**Plasma lipids two days after enrollment versus enrollment in adults with ARDS**

Plasma was sampled from adults with moderate to severe ARDS at enrollment in a trial of early neuromuscular blockade, and again two days later. Between the two samples, about half of the patients received a 48-hour cisatracurium infusion and the rest received usual care. Lipids were profiled by untargeted reverse-phase UPLC-MS/MS in positive ion mode.

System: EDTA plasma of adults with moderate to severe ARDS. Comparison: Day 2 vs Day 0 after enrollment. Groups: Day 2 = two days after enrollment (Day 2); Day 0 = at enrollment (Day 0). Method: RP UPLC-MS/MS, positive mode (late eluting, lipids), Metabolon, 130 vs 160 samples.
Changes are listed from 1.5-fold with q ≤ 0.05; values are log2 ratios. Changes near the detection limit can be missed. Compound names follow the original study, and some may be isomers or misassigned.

Of 135 compounds tested, 8 were higher and none lower in “Day 2” than in “Day 0”.

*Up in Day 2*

| metabolite | log2 fold change | replicates agreeing |
| --- | --- | --- |
| LPC 18:0 | +0.9 | 99/130 |
| LPE 18:2 (tentative) | +0.9 | 103/130 |
| LPC 18:2 | +0.9 | 98/130 |
| LPC 16:1 (tentative) | +0.8 | 107/130 |
| LPC 18:1 | +0.8 | 106/130 |
| LPE 18:1 | +0.8 | 100/130 |
| LPE 18:0 | +0.6 | 110/130 |
| LPC 16:0 | +0.6 | 98/130 |

Every lipid that passed the test is a lysophosphatidylcholine or lysophosphatidylethanolamine, and all were higher on Day 2. Plasma lysophosphatidylcholines are often low during sepsis and critical illness, so the rise fits partial recovery. Patients who died or were not sampled by Day 2 are not represented in the later group.